Title: NDE2 – External NADH-ubiquinone oxidoreductase 2, mitochondrial, Saccharomyces cerevisiae [Q07500]

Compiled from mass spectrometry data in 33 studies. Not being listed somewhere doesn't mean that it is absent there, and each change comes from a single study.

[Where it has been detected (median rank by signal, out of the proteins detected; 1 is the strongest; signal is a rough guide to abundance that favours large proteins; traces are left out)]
  meiotic cells [rank 500 of 2600 (1 study)]
  cultured cells [rank 1300 of 3500 (23 studies, middle half 760 to 1600)]
  colonies [rank 1700 of 2500 (1 study)]

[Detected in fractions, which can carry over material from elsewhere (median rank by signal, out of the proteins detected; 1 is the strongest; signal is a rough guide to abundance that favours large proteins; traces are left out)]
  cultured cells, mitochondria [rank 300 of 2800 (3 studies, 170 to 380)]

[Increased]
  5 h vs 0 h in sporulation medium [diploid SK1 budding yeast cells]: 1.6-fold (n=3)
  2 h glycerol at 37°C vs glucose, wild type [Saccharomyces cerevisiae BY4741 cells]: 24-fold (n=4)
  oleate vs glucose as carbon source [whole cells of Saccharomyces cerevisiae strain BY4741]: 5.5-fold (n=4)
  strain YSy764 vs wild-type BY4741, both in SC medium [Saccharomyces cerevisiae cells]: 2-fold (n=3)

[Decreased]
  nitrogen limitation (C/N 30) vs carbon limitation [Saccharomyces cerevisiae chemostat cultures at dilution rate 0.2 per hour]: 5.1-fold (n=2)
  nitrogen limitation (C/N 50) vs carbon limitation [Saccharomyces cerevisiae chemostat cultures at dilution rate 0.2 per hour]: 4.2-fold (n=2)
  nitrogen limitation (C/N 115) vs carbon limitation [Saccharomyces cerevisiae chemostat cultures at dilution rate 0.2 per hour]: 4.8-fold (n=2)
  two-compartment scale-down system with glucose gradients vs single well-mixed chemostat [glucose-limited chemostat cultures of Saccharomyces cerevisiae CEN.PK113-7D]: 1.8-fold (n=18)
  2 h recovery vs YPE growth, wild type [Saccharomyces cerevisiae cells]: 1.7-fold (n=3)
  atg13 deletion vs wild type, both under nitrogen starvation [Saccharomyces cerevisiae W303-derived yeast cells]: 4.8-fold (n=3)
  atg13 pho81 double deletion vs wild type, both under nitrogen starvation [Saccharomyces cerevisiae W303-derived yeast cells]: quantified only in WT N-starved (n=3)

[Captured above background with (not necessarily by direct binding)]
  Atg11-3GFP pull-down vs GFP alone [anti-GFP pull-downs from phosphate-starved (8 h) Saccharomyces cerevisiae cells]: quantified only in Atg11-GFP (n=4)
  Mic60-PA pull-down vs untagged wild-type control [Protein A affinity purifications from Saccharomyces cerevisiae mitochondria]: 26-fold (n=4)
  Phb2-FLAG pull-down vs untagged wild-type control, LDS elution [anti-FLAG pull-downs from lysed mitochondria of Saccharomyces cerevisiae]: 6.3-fold (n=3)
  Psd1-His vs untagged wild type [Psd1-His containing complexes from mitochondria of Saccharomyces cerevisiae]: 9-fold (n=4)
  intermembrane space APEX vs no APEX, wild type [streptavidin pull-downs of biotinylated proteins from isolated mitochondria of Saccharomyces cerevisiae]: 24-fold (n=4)